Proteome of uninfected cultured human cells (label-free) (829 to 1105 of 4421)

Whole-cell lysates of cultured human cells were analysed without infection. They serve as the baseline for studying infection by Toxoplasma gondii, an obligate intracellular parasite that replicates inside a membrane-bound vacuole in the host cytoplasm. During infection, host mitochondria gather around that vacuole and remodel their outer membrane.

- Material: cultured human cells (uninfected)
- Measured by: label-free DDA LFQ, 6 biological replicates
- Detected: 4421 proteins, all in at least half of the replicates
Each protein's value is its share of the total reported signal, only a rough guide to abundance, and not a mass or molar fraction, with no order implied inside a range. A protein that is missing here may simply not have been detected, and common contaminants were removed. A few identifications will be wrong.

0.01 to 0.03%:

- ACOT7
- ACTR1A
- ADI1
- AFG3L2
- AGK
- AGPS
- AHNAK
- AHSA1
- AIMP2
- AK1
- ALDH1B1
- ALDH2
- ANP32B
- ANP32E
- AP1B1
- ARPC4
- ASNS
- ATP1B3
- ATP5F1C
- ATP5F1D
- ATP5MG
- ATP5PB
- ATP6V0A1
- ATP6V1B2
- ATP6V1G1
- BAG6
- BOP1
- BPNT1
- BRD2
- BRIX1
- BYSL
- CALD1
- CAT
- CCAR1
- CCDC47
- CDC42
- CDK4
- CENPV
- CHMP4B
- CHORDC1
- CKS2
- CLNS1A
- CLPB
- CLPX
- CLUH
- CMPK1
- CNP
- CNPY2
- COA3
- COPB1
- COPG1
- COPS4
- COX6B1
- CPSF6
- CPSF7
- CTNNA1
- CTNND1
- CUL1
- CYB5R3
- DDOST
- DDX23
- DDX24
- DDX54
- DDX56
- DDX6
- DHFR
- DIAPH1
- DLAT
- DNAJA2
- DNM2
- DNPH1
- DNTTIP2
- DPYSL2
- DTYMK
- DYNLRB1
- EIF2A
- EIF3F
- EIF3J
- EIF3L
- EIF6
- ELOB
- ENSA
- ENY2
- EPB41
- ESF1
- ESYT1
- EWSR1
- EXOSC10
- FIP1L1
- FKBP10
- FTH1
- FXR1
- GATAD2A
- GCN1
- GFM1
- GIGYF2
- GNB1
- GOLGB1
- GPKOW
- GRSF1
- GTF2F1
- GTF2F2
- GTPBP1
- H2BC12
- H2BC26
- HARS1
- HDAC1
- HDDC2
- HK1
- HMGCS1
- HYPK
- IARS2
- IDH1
- IDH3A
- IDH3B
- IPO4
- IPO7
- KCTD12
- KIF11
- LSM6
- LUC7L3
- MACROH2A2
- MAP2K2
- MCCC2
- MCMBP
- MPHOSPH10
- MRPL14
- MRPL17
- MRPL3
- MRPL43
- MRPL46
- MRPS22
- MRPS23
- MRPS26
- MRPS34
- MSH2
- MTDH
- MYDGF
- MYL12A/MYL12B
- NAA50
- NAMPT
- NANS
- NCAPH
- NDUFA5
- NDUFS1
- NDUFV1
- NENF
- NHERF1
- NIFK
- NNT
- NOP14
- NOP16
- NPM3
- NUCKS1
- NUDT5
- NUP205
- NUP214
- NUP50
- NUP93
- NUTF2
- OGT
- OPA1
- PAFAH1B2
- PAFAH1B3
- PAK2
- PCNP
- PFDN1
- PFN2
- PGM1
- PITRM1
- PKN2
- PLIN3
- PLRG1
- PNP
- POLR2B
- POLR2E
- POP1
- PPIH
- PPP1CA
- PPP1R8
- PPP5C
- PRDX5
- PRKAR2A
- PRMT1
- PRMT5
- PRPF4
- PSMA3
- PSMB7
- PSMD10
- PSMD13
- QARS1
- RAB1B
- RAC1
- RAE1
- RAP1B/RAP1BL
- RBM12
- RBM15
- RBM26
- RBM34
- RFC4
- RIF1
- RNF20
- RNPEP
- RPA3
- RPL37
- RPL39P5/RPL39
- RPRD1A
- RRM1
- RRP15
- SARS1
- SART1
- SART3
- SEC31A
- SGTA
- SLC1A5
- SLC25A13
- SLK
- SMARCA4
- SMARCC1
- SMU1
- SNRPB2
- SNRPE
- SNX5
- SORD
- SPAG9
- SRM
- SRP54
- SRPK1
- SRPRB
- SRSF11
- SSR4
- STAU1
- STRN4
- SUGT1
- SUMO1
- SYAP1
- TBCB
- TFRC
- TIAL1
- TIMM13
- TIMM50
- TJP1
- TMED10
- TNPO1
- TOMM5
- TOMM6
- TPD52L2
- TPM4
- TPX2
- TSN
- TSR1
- TTLL12
- TUBB2B
- TXNDC12
- TXNL1
- TXNRD1
- UBE2V1
- UBQLN1
- UBXN1
- UCHL5
- UHRF1
- UNC45A
- USP5
- UTP18
- VAMP3
- VAPA
- VAT1
- WDR43
- WDR5
- YBX3
- ZC3H11A
- ZC3H14
- ZC3HAV1
- ZFR
- ZRANB2
- ZW10
- ZYX